Title: TGGT1_226830 – DnaK family protein in Toxoplasma gondii [S7UXF0]

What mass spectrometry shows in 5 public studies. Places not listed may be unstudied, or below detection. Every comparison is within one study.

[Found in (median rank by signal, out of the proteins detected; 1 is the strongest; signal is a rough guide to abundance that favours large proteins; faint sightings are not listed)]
- tachyzoites	#160 of 4400 (3 studies, 130 to 190)
- cultured cells	#170 of 2600 (1 study)

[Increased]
- Toxoplasma gondii infection vs uninfected, in cultured human cells: quantified only in infected (n=6)